## sf3b4 Splicing factor 3B subunit 4 in Danio rerio

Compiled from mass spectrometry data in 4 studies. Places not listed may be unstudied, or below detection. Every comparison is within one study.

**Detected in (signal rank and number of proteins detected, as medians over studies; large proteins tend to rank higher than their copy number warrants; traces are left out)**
• atrium	rank 3400 of 5300 (1 study)
• larval trunk	rank 3600 of 5700 (1 study)
• liver	rank 3500 of 5200 (1 study)
• PAC2 cells	rank 3800 of 6400 (1 study)